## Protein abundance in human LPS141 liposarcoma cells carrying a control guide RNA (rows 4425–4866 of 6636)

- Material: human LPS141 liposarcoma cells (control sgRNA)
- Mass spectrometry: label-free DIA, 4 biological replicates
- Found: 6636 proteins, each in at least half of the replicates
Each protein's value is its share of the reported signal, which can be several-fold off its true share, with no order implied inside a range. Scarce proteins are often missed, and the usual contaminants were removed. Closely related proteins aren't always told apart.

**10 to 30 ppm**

| Gene | Protein name |
| --- | --- |
| ABCC4 | ATP-binding cassette sub-family C member 4 |
| ABHD11 | sn-1-specific diacylglycerol lipase ABHD11 |
| ABLIM3 | Actin-binding LIM protein 3 |
| ACBD6 | Acyl-CoA-binding domain-containing protein 6 |
| ACSM3 | Acyl-coenzyme A synthetase ACSM3, mitochondrial |
| ADA | Adenosine deaminase |
| ADO | 2-aminoethanethiol dioxygenase |
| AFF4 | AF4/FMR2 family member 4 |
| AFTPH | Aftiphilin |
| AGAP3 | Arf-GAP with GTPase, ANK repeat and PH domain-containing protein 3 |
| AGPAT1 | 1-acyl-sn-glycerol-3-phosphate acyltransferase alpha |
| AHR | Aryl hydrocarbon receptor |
| AIDA | Axin interactor, dorsalization-associated protein |
| AKT1S1 | Proline-rich AKT1 substrate 1 |
| AKT3 | RAC-gamma serine/threonine-protein kinase |
| ALG1 | Chitobiosyldiphosphodolichol beta-mannosyltransferase |
| ALG11 | GDP-Man:Man(3)GlcNAc(2)-PP-Dol alpha-1,2-mannosyltransferase |
| ALG13 | UDP-N-acetylglucosamine transferase subunit ALG13 |
| ANAPC1 | Anaphase-promoting complex subunit 1 |
| ANAPC4 | Anaphase-promoting complex subunit 4 |
| ANKLE2 | Ankyrin repeat and LEM domain-containing protein 2 |
| ANKZF1 | tRNA endonuclease ANKZF1 |
| AP1G2 | AP-1 complex subunit gamma-like 2 |
| AP3S2 | AP-3 complex subunit sigma-2 |
| APLF | Aprataxin and PNK-like factor |
| APLP2 | Amyloid beta precursor like protein 2 |
| ARFGEF2 | Brefeldin A-inhibited guanine nucleotide-exchange protein 2 |
| ARMCX2 | Armadillo repeat-containing X-linked protein 2 |
| ARSA | Arylsulfatase A |
| ATAT1 | Alpha-tubulin N-acetyltransferase 1 |
| ATG101 | Autophagy-related protein 101 |
| ATG2B | Autophagy-related protein 2 homolog B |
| ATG5 | Autophagy protein 5 |
| ATP11B | Phospholipid-transporting ATPase IF |
| ATP23 | Mitochondrial inner membrane protease ATP23 homolog |
| ATP6V0A2 | V-type proton ATPase 116 kDa subunit a 2 |
| ATPAF2 | ATP synthase mitochondrial F1 complex assembly factor 2 |
| AVL9 | Late secretory pathway protein AVL9 homolog |
| B3GLCT | Beta-1,3-glucosyltransferase |
| BBX | HMG box transcription factor BBX |
| BCAS3 | BCAS3 microtubule associated cell migration factor |
| BCR | Breakpoint cluster region protein |
| BET1 | BET1 homolog |
| BLM | RecQ-like DNA helicase BLM |
| BLOC1S1 | Biogenesis of lysosome-related organelles complex 1 subunit 1 |
| BLOC1S4 | Biogenesis of lysosome-related organelles complex 1 subunit 4 |
| BLTP3A | Bridge-like lipid transfer protein family member 3A |
| BRAP | BRCA1-associated protein |
| BRAT1 | Integrator complex assembly factor BRAT1 |
| BRMS1 | Breast cancer metastasis-suppressor 1 |
| BUD23 | 18S rRNA (guanine-N(7))-methyltransferase |
| C12orf57 | Protein C10 |
| C19orf12 | Protein C19orf12 |
| C19orf47 | Uncharacterized protein C19orf47 |
| C1RL | Complement C1r subcomponent-like protein |
| CA12 | Carbonic anhydrase 12 |
| CADM4 | Cell adhesion molecule 4 |
| CALCOCO1 | Calcium-binding and coiled-coil domain-containing protein 1 |
| CAMSAP2 | Calmodulin-regulated spectrin-associated protein 2 |
| CAVIN2 | Caveolae-associated protein 2 |
| CBLL1 | E3 ubiquitin-protein ligase Hakai |
| CBS | Cystathionine beta-synthase |
| CCDC85C | Coiled-coil domain-containing protein 85C |
| CCNA2 | Cyclin-A2 |
| CCNDBP1 | Cyclin-D1-binding protein 1 |
| CD274 | Programmed cell death 1 ligand 1 |
| CD46 | Membrane cofactor protein |
| CDC34 | Ubiquitin-conjugating enzyme E2 R1 |
| CDK16 | Cyclin-dependent kinase 16 |
| CDK5RAP2 | CDK5 regulatory subunit-associated protein 2 |
| CEBPZOS | Protein CEBPZOS |
| CENPH | Centromere protein H |
| CEP170B | Centrosomal protein of 170 kDa protein B |
| CEP43 | Centrosomal protein 43 |
| CEP76 | Centrosomal protein of 76 kDa |
| CETN3 | Centrin-3 |
| CFAP298 | Cilia- and flagella-associated protein 298 |
| CHCHD7 | Coiled-coil-helix-coiled-coil-helix domain-containing protein 7 |
| CHMP7 | Charged multivesicular body protein 7 |
| CHSY1 | Chondroitin sulfate synthase 1 |
| CHUK | Inhibitor of nuclear factor kappa-B kinase subunit alpha |
| CKS2 | Cyclin-dependent kinases regulatory subunit 2 |
| CLIP2 | CAP-Gly domain-containing linker protein 2 |
| CLK1 | Dual specificity protein kinase CLK1 |
| CLN6 | Ceroid-lipofuscinosis neuronal protein 6 |
| CMTM3 | CKLF-like MARVEL transmembrane domain-containing protein 3 |
| CNPY4 | Protein canopy homolog 4 |
| COG4 | Conserved oligomeric Golgi complex subunit 4 |
| COG5 | Conserved oligomeric Golgi complex subunit 5 |
| COG6 | Conserved oligomeric Golgi complex subunit 6 |
| COG8 | Conserved oligomeric Golgi complex subunit 8 |
| COL1A1 | Collagen alpha-1(I) chain |
| COMMD5 | COMM domain-containing protein 5 |
| CPNE9 | Copine-9 |
| CPQ | Carboxypeptidase Q |
| CRAT | Carnitine O-acetyltransferase |
| CRLF3 | Cytokine receptor-like factor 3 |
| CRYBG1 | Beta/gamma crystallin domain-containing protein 1 |
| CRYBG3 | Very large A-kinase anchor protein |
| CSNK1G3 | Casein kinase I isoform gamma-3 |
| CTHRC1 | Collagen triple helix repeat-containing protein 1 |
| CTSC | Dipeptidyl peptidase 1 |
| CTU1 | Cytoplasmic tRNA 2-thiolation protein 1 |
| CWF19L2 | CWF19-like protein 2 |
| CYBC1 | Cytochrome b-245 chaperone 1 |
| CYBRD1 | Plasma membrane ascorbate-dependent reductase CYBRD1 |
| DAAM1 | Disheveled-associated activator of morphogenesis 1 |
| DAG1 | Dystroglycan 1 |
| DCUN1D5 | DCN1-like protein 5 |
| DDX59 | Probable ATP-dependent RNA helicase DDX59 |
| DECR2 | Peroxisomal 2,4-dienoyl-CoA reductase [(3E)-enoyl-CoA-producing] |
| DENND10 | DENN domain-containing protein 10 |
| DGKA | Diacylglycerol kinase alpha |
| DHX35 | Probable ATP-dependent RNA helicase DHX35 |
| DICER1 | Endoribonuclease Dicer |
| DLC1 | Rho GTPase-activating protein 7 |
| DMAC2 | Distal membrane-arm assembly complex protein 2 |
| DNAJC16 | DnaJ homolog subfamily C member 16 |
| DNM1 | Dynamin-1 |
| DNMBP | Dynamin-binding protein |
| DPAGT1 | UDP-N-acetylglucosamine--dolichyl-phosphate N-acetylglucosaminephosphotransferase |
| DPYD | Dihydropyrimidine dehydrogenase [NADP(+)] |
| DYSF/MYOF | Dysferlin |
| ECD | Protein ecdysoneless homolog |
| EFR3A | Protein EFR3 homolog A |
| EHHADH | Peroxisomal bifunctional enzyme |
| EHMT1 | Histone-lysine N-methyltransferase EHMT1 |
| ENOSF1 | Mitochondrial enolase superfamily member 1 |
| ENPEP | Glutamyl aminopeptidase |
| EPHB3 | Ephrin type-B receptor 3 |
| ERCC4 | DNA repair endonuclease XPF |
| ERGIC2 | Endoplasmic reticulum-Golgi intermediate compartment protein 2 |
| ETS1 | Protein C-ets-1 |
| EXOC3 | Exocyst complex component 3 |
| EXT2 | Exostosin-2 |
| EYA3 | Protein phosphatase EYA3 |
| FADS1 | Acyl-CoA (8-3)-desaturase |
| FAM169A | Soluble lamin-associated protein of 75 kDa |
| FAM171A1 | Protein FAM171A1 |
| FAM234A | Protein FAM234A |
| FARS2 | Phenylalanine--tRNA ligase, mitochondrial |
| FBXL12 | F-box/LRR-repeat protein 12 |
| FCAMR | High affinity immunoglobulin alpha and immunoglobulin mu Fc receptor |
| FER | Tyrosine-protein kinase Fer |
| FGF2 | Fibroblast growth factor 2 |
| FOSL2 | Fos-related antigen 2 |
| FOXF1 | Forkhead box protein F1 |
| FOXS1 | Forkhead box protein S1 |
| FRMD5 | FERM domain-containing protein 5 |
| FSD1 | Fibronectin type III and SPRY domain-containing protein 1 |
| FYCO1 | FYVE and coiled-coil domain-containing protein 1 |
| GABPB1 | GA-binding protein subunit beta-1 |
| GAP43 | Neuromodulin |
| GATB | Glutamyl-tRNA(Gln) amidotransferase subunit B, mitochondrial |
| GDPD1 | Lysophospholipase D GDPD1 |
| GET1 | Guided entry of tail-anchored proteins factor 1 |
| GGA3 | ADP-ribosylation factor-binding protein GGA3 |
| GMEB2 | Glucocorticoid modulatory element-binding protein 2 |
| GNA12/GNA13 | Guanine nucleotide-binding protein subunit alpha-12 |
| GNB1L | Guanine nucleotide-binding protein subunit beta-like protein 1 |
| GNPAT | Dihydroxyacetone phosphate acyltransferase |
| GOLM1 | Golgi membrane protein 1 |
| GOSR2 | Golgi SNAP receptor complex member 2 |
| GPN3 | GPN-loop GTPase 3 |
| GPR107 | Protein GPR107 |
| GPRC5C | G-protein coupled receptor family C group 5 member C |
| GPRIN1 | G protein-regulated inducer of neurite outgrowth 1 |
| GSTM4 | Glutathione S-transferase Mu 4 |
| GTF2A1 | Transcription initiation factor IIA subunit 1 |
| GTF2E1 | General transcription factor IIE subunit 1 |
| HAX1 | HCLS1-associated protein X-1 |
| HDHD2 | Haloacid dehalogenase-like hydrolase domain-containing protein 2 |
| HEG1 | Protein HEG homolog 1 |
| HERC1 | Probable E3 ubiquitin-protein ligase HERC1 |
| HERC5 | E3 ISG15--protein ligase HERC5 |
| HIKESHI | Protein Hikeshi |
| HMMR | Hyaluronan mediated motility receptor |
| HPS6 | BLOC-2 complex member HPS6 |
| HPSE | Heparanase |
| HS2ST1 | Heparan sulfate 2-O-sulfotransferase 1 |
| HTT | Huntingtin |
| IFRD2 | Interferon-related developmental regulator 2 |
| IL1RAP | Interleukin-1 receptor accessory protein |
| IMPACT | Protein IMPACT |
| ING4 | Inhibitor of growth protein 4 |
| INO80 | Chromatin-remodeling ATPase INO80 |
| INSR/IGF1R | Insulin receptor |
| INTS10 | Integrator complex subunit 10 |
| INTS4 | Integrator complex subunit 4 |
| IPO13 | Importin-13 |
| IRF2BPL | Probable E3 ubiquitin-protein ligase IRF2BPL |
| JADE1 | Protein Jade-1 |
| JUNB | Transcription factor JunB |
| KIDINS220 | Kinase D-interacting substrate of 220 kDa |
| KIF14 | Kinesin-like protein KIF14 |
| KIF3A | Kinesin-like protein KIF3A |
| KIF7 | Kinesin-like protein KIF7 |
| KNOP1 | Lysine-rich nucleolar protein 1 |
| LCMT2 | tRNA wybutosine-synthesizing protein 4 |
| LEKR1 | Protein LEKR1 |
| LGALSL | Galectin-related protein |
| LIMCH1 | LIM and calponin homology domains-containing protein 1 |
| LIMD1 | LIM domain-containing protein 1 |
| LIPA | Lysosomal acid lipase/cholesteryl ester hydrolase |
| LPXN | Leupaxin |
| LRCH3 | DISP complex protein LRCH3 |
| LRRC8E | Volume-regulated anion channel subunit LRRC8E |
| MAGI3 | Membrane-associated guanylate kinase, WW and PDZ domain-containing protein 3 |
| MAN2B1 | Lysosomal alpha-mannosidase |
| MAP3K4 | Mitogen-activated protein kinase kinase kinase 4 |
| MAPKAP1 | Target of rapamycin complex 2 subunit MAPKAP1 |
| MAU2 | MAU2 chromatid cohesion factor homolog |
| MED24 | Mediator of RNA polymerase II transcription subunit 24 |
| MED27 | Mediator of RNA polymerase II transcription subunit 27 |
| MEF2A/MEF2D | Myocyte-specific enhancer factor 2A |
| MLKL | Mixed lineage kinase domain-like protein |
| MMAB | Corrinoid adenosyltransferase MMAB |
| MOB2 | MOB kinase activator 2 |
| MOSPD2 | Motile sperm domain-containing protein 2 |
| MPDZ | Multiple PDZ domain protein |
| MPHOSPH6 | M-phase phosphoprotein 6 |
| MPP2 | MAGUK p55 subfamily member 2 |
| MRFAP1 | MORF4 family-associated protein 1 |
| MRPS11 | Small ribosomal subunit protein uS11m |
| MRPS12 | Small ribosomal subunit protein uS12m |
| MSL1 | Male-specific lethal 1 homolog |
| MTIF2 | Translation initiation factor IF-2, mitochondrial |
| NAA40 | N-alpha-acetyltransferase 40 |
| NAV3 | Neuron navigator 3 |
| NCAPD3 | Condensin-2 complex subunit D3 |
| NCK2 | Cytoplasmic protein NCK2 |
| NCOR1 | Nuclear receptor corepressor 1 |
| NCOR2 | Nuclear receptor corepressor 2 |
| NDEL1/NDE1 | Nuclear distribution protein nudE-like 1 |
| NDRG2 | Protein NDRG2 |
| NDUFA11 | NADH dehydrogenase [ubiquinone] 1 alpha subcomplex subunit 11 |
| NDUFA5 | NADH dehydrogenase [ubiquinone] 1 alpha subcomplex subunit 5 |
| NFATC2IP | NFATC2-interacting protein |
| NHLRC3 | NHL repeat-containing protein 3 |
| NOMO3/NOMO1 | BOS complex subunit NOMO3 |
| NRBF2 | Nuclear receptor-binding factor 2 |
| NRG1 | Pro-neuregulin-1, membrane-bound isoform |
| NSL1 | Kinetochore-associated protein NSL1 homolog |
| NSMAF | Protein FAN |
| NTAN1 | Protein N-terminal asparagine amidohydrolase |
| NTHL1 | Endonuclease III-like protein 1 |
| NUDT12 | NAD-capped RNA hydrolase NUDT12 |
| OARD1 | ADP-ribose glycohydrolase OARD1 |
| OBI1 | ORC ubiquitin ligase 1 |
| OBSL1 | Obscurin-like protein 1 |
| ORC5 | Origin recognition complex subunit 5 |
| OSBPL11 | Oxysterol-binding protein-related protein 11 |
| OSBPL1A | Oxysterol-binding protein-related protein 1 |
| OSBPL2 | Oxysterol-binding protein-related protein 2 |
| OTULINL | Inactive ubiquitin thioesterase OTULINL |
| PAAT | ATPase PAAT |
| PAM | Peptidyl-glycine alpha-amidating monooxygenase |
| PAMR1 | Inactive serine protease PAMR1 |
| PANK2 | Pantothenate kinase 2, mitochondrial |
| PARD6G | Partitioning defective 6 homolog gamma |
| PARG | Poly(ADP-ribose) glycohydrolase |
| PBX1/PBX2 | Pre-B-cell leukemia transcription factor 1 |
| PBX2 | Pre-B-cell leukemia transcription factor 2 |
| PDLIM2 | PDZ and LIM domain protein 2 |
| PGK2 | Phosphoglycerate kinase 2 |
| PHAF1 | Phagosome assembly factor 1 |
| PHKG2 | Phosphorylase b kinase gamma catalytic chain, liver/testis isoform |
| PMF1 | Polyamine-modulated factor 1 |
| PNISR | Arginine/serine-rich protein PNISR |
| POLA2 | DNA polymerase alpha subunit B |
| POLG2 | DNA polymerase subunit gamma-2 |
| POLR3D | DNA-directed RNA polymerase III subunit RPC4 |
| POMK | Protein O-mannose kinase |
| POP5 | Ribonuclease P/MRP protein subunit POP5 |
| PPCDC | Phosphopantothenoylcysteine decarboxylase |
| PPP1R13L | RelA-associated inhibitor |
| PPP1R14C | Protein phosphatase 1 regulatory subunit 14C |
| PPP2R2C | Serine/threonine-protein phosphatase 2A 55 kDa regulatory subunit B gamma isoform |
| PREX1 | Phosphatidylinositol 3,4,5-trisphosphate-dependent Rac exchanger 1 protein |
| PRIM1 | DNA primase small subunit |
| PRIM2 | DNA primase large subunit |
| PRKAB1 | 5'-AMP-activated protein kinase subunit beta-1 |
| PRMT3 | Protein arginine N-methyltransferase 3 |
| PRP4K | Serine/threonine-protein kinase PRP4 homolog |
| PRPF39 | Pre-mRNA-processing factor 39 |
| PTAR1 | Protein prenyltransferase alpha subunit repeat-containing protein 1 |
| PTDSS2 | Phosphatidylserine synthase 2 |
| PTGR2 | Prostaglandin reductase 2 |
| PTPMT1 | Phosphatidylglycerophosphatase and protein-tyrosine phosphatase 1 |
| PTPN14 | Tyrosine-protein phosphatase non-receptor type 14 |
| PTX3 | Pentraxin-related protein PTX3 |
| QSER1 | Glutamine and serine-rich protein 1 |
| QSOX1 | Sulfhydryl oxidase 1 |
| RAB24 | Ras-related protein Rab-24 |
| RAB43 | Ras-related protein Rab-43 |
| RAB4A | Ras-related protein Rab-4A |
| RABEPK | Rab9 effector protein with kelch motifs |
| RANBP6 | Ran-binding protein 6 |
| RAP1GAP2 | Rap1 GTPase-activating protein 2 |
| RARS2 | Probable arginine--tRNA ligase, mitochondrial |
| RASAL2 | Ras GTPase-activating protein nGAP |
| RBBP6 | E3 ubiquitin-protein ligase RBBP6 |
| RBIS | Ribosomal biogenesis factor |
| RBM6 | RNA-binding protein 6 |
| RBMS1 | RNA-binding motif, single-stranded-interacting protein 1 |
| RBMS3 | RNA-binding motif, single-stranded-interacting protein 3 |
| RCOR3 | REST corepressor 3 |
| RECQL5 | ATP-dependent DNA helicase Q5 |
| REL | Proto-oncogene c-Rel |
| RELB | Transcription factor RelB |
| REPS1 | RalBP1-associated Eps domain-containing protein 1 |
| RIOK2 | Serine/threonine-protein kinase RIO2 |
| RIOK3 | Serine/threonine-protein kinase RIO3 |
| RIOX1 | Ribosomal oxygenase 1 |
| RPS6KA6 | Ribosomal protein S6 kinase alpha-6 |
| RRP36 | Ribosomal RNA processing protein 36 homolog |
| RSL24D1 | Probable ribosome biogenesis protein RLP24 |
| RTN4IP1 | NAD(P)H oxidoreductase RTN4IP1, mitochondrial |
| RUBCNL | Protein associated with UVRAG as autophagy enhancer |
| RXRB | Retinoic acid receptor RXR-beta |
| SAMD11 | Sterile alpha motif domain-containing protein 11 |
| SAMD9 | Sterile alpha motif domain-containing protein 9 |
| SDC4 | Syndecan-4 |
| SELENOO | Protein adenylyltransferase SelO, mitochondrial |
| SERPINE1 | Plasminogen activator inhibitor 1 |
| SESTD1 | SEC14 domain and spectrin repeat-containing protein 1 |
| SETDB1 | Histone-lysine N-methyltransferase SETDB1 |
| SETDB2 | Histone-lysine N-methyltransferase SETDB2 |
| SFT2D2 | Vesicle transport protein SFT2B |
| SGSM2 | Small G protein signaling modulator 2 |
| SH3RF1 | E3 ubiquitin-protein ligase SH3RF1 |
| SHOC2 | Leucine-rich repeat protein SHOC-2 |
| SIPA1L1 | Signal-induced proliferation-associated 1-like protein 1 |
| SIRT1 | NAD-dependent protein deacetylase sirtuin-1 |
| SIRT2 | NAD-dependent protein deacetylase sirtuin-2 |
| SLC11A2 | Natural resistance-associated macrophage protein 2 |
| SLC12A4 | Solute carrier family 12 member 4 |
| SLC12A7 | Solute carrier family 12 member 7 |
| SLC20A1 | Sodium-dependent phosphate transporter 1 |
| SLC27A1 | Long-chain fatty acid transport protein 1 |
| SLC37A4 | Glucose-6-phosphate exchanger SLC37A4 |
| SLC38A1 | Sodium-coupled neutral amino acid symporter 1 |
| SLC39A14 | Metal cation symporter ZIP14 |
| SLC39A7 | Zinc transporter SLC39A7 |
| SLC49A4 | Solute carrier family 49 member 4 |
| SLC5A3 | Sodium/myo-inositol cotransporter |
| SLCO4A1 | Solute carrier organic anion transporter family member 4A1 |
| SMAD5 | Mothers against decapentaplegic homolog 5 |
| SMARCAL1 | SWI/SNF-related matrix-associated actin-dependent regulator of chromatin subfamily A-like protein 1 |
| SMG8 | Nonsense-mediated mRNA decay factor SMG8 |
| SMTN | Smoothelin |
| SOAT1 | Sterol O-acyltransferase 1 |
| SOX9 | Transcription factor SOX-9 |
| SP3 | Transcription factor Sp3 |
| SPDL1 | Protein Spindly |
| SPG7 | Mitochondrial inner membrane m-AAA protease component paraplegin |
| SPHKAP | A-kinase anchor protein SPHKAP |
| SPINDOC | Spindlin interactor and repressor of chromatin-binding protein |
| SPNS1 | Protein spinster homolog 1 |
| SREK1 | Splicing regulatory glutamine/lysine-rich protein 1 |
| SRGAP1 | SLIT-ROBO Rho GTPase-activating protein 1 |
| STK4 | Serine/threonine-protein kinase 4 |
| STX18 | Syntaxin-18 |
| STXBP4 | Syntaxin-binding protein 4 |
| SYNJ2 | Synaptojanin-2 |
| TACC1 | Transforming acidic coiled-coil-containing protein 1 |
| TACC3 | Transforming acidic coiled-coil-containing protein 3 |
| TANK | TRAF family member-associated NF-kappa-B activator |
| TAOK1 | Serine/threonine-protein kinase TAO1 |
| TARBP2 | RISC-loading complex subunit TARBP2 |
| TBC1D1 | TBC1 domain family member 1 |
| TCF25 | Ribosome quality control complex subunit TCF25 |
| TERF2 | Telomeric repeat-binding factor 2 |
| TFB2M | Dimethyladenosine transferase 2, mitochondrial |
| TGIF1/TGIF2 | Homeobox protein TGIF1 |
| TGS1 | Trimethylguanosine synthase |
| TIMM17B | Mitochondrial import inner membrane translocase subunit Tim17-B |
| TIMM29 | Mitochondrial import inner membrane translocase subunit Tim29 |
| TIMM8B | Mitochondrial import inner membrane translocase subunit Tim8 B |
| TK2 | Thymidine kinase 2, mitochondrial |
| TMEM128 | Transmembrane protein 128 |
| TMEM164 | Transmembrane protein 164 |
| TMEM181 | Transmembrane protein 181 |
| TMEM209 | Transmembrane protein 209 |
| TMEM223 | Transmembrane protein 223 |
| TMEM237 | Transmembrane protein 237 |
| TMEM50A | Transmembrane protein 50A |
| TMSB4X | Thymosin beta-4 |
| TPP1 | Tripeptidyl-peptidase 1 |
| TPRKB | EKC/KEOPS complex subunit TPRKB |
| TRAF2 | TNF receptor-associated factor 2 |
| TRAM1 | Translocating chain-associated membrane protein 1 |
| TRAPPC12 | Trafficking protein particle complex subunit 12 |
| TRIM16 | Tripartite motif-containing protein 16 |
| TRIP4 | Activating signal cointegrator 1 |
| TRMT10A | tRNA methyltransferase 10 homolog A |
| TSPAN4 | Tetraspanin-4 |
| TTF2 | Transcription termination factor 2 |
| TTI2 | TELO2-interacting protein 2 |
| TUBB2B | Tubulin beta-2B chain |
| TUT7 | Terminal uridylyltransferase 7 |
| UAP1L1 | UDP-N-acetylhexosamine pyrophosphorylase-like protein 1 |
| UBA52 | Ubiquitin-ribosomal protein eL40 fusion protein |
| UBAC1 | Ubiquitin-associated domain-containing protein 1 |
| UBAP1 | Ubiquitin-associated protein 1 |
| UBE2J2 | Ubiquitin-conjugating enzyme E2 J2 |
| UBP1 | Upstream-binding protein 1 |
| UGCG | Ceramide glucosyltransferase |
| UNC93B1 | Protein unc-93 homolog B1 |
| USP22 | Ubiquitin carboxyl-terminal hydrolase 22 |
| UTP23 | rRNA-processing protein UTP23 homolog |
| VAMP2 | Vesicle-associated membrane protein 2 |
| VAMP8 | Vesicle-associated membrane protein 8 |
| VIPAS39 | Spermatogenesis-defective protein 39 homolog |
| VIRMA | Protein virilizer homolog |
| VPS13A | Intermembrane lipid transfer protein VPS13A |
| VPS13B | Intermembrane lipid transfer protein VPS13B |
| VPS37A | Vacuolar protein sorting-associated protein 37A |
| VPS37B | Vacuolar protein sorting-associated protein 37B |
| VPS41 | Vacuolar protein sorting-associated protein 41 homolog |
| VPS8 | Vacuolar protein sorting-associated protein 8 homolog |
| WAPL | Wings apart-like protein homolog |
| WDR4 | tRNA (guanine-N(7)-)-methyltransferase non-catalytic subunit WDR4 |
| WDR47 | WD repeat-containing protein 47 |
| WDR76 | WD repeat-containing protein 76 |
| ZBED1 | E3 SUMO-protein ligase ZBED1 |
| ZBTB40 | Zinc finger and BTB domain-containing protein 40 |
| ZC3HAV1L | Zinc finger CCCH-type antiviral protein 1-like |
| ZCCHC4 | rRNA N(6)-adenosine-methyltransferase ZCCHC4 |
| ZCCHC9 | Zinc finger CCHC domain-containing protein 9 |
| ZFC3H1 | Zinc finger C3H1 domain-containing protein |
| ZFP36L2 | mRNA decay activator protein ZFP36L2 |
| ZMAT2 | Zinc finger matrin-type protein 2 |
| ZMIZ1 | Zinc finger MIZ domain-containing protein 1 |
| ZMYND11 | Zinc finger MYND domain-containing protein 11 |
| ZNF316 | Zinc finger protein 316 |
| ZNF37A | Zinc finger protein 37A |
| ZNF384 | Zinc finger protein 384 |
| ZNF451 | E3 SUMO-protein ligase ZNF451 |
| ZNF687 | Zinc finger protein 687 |
| ZNG1B | Zinc-regulated GTPase metalloprotein activator 1B |
| ZWILCH | Protein zwilch homolog |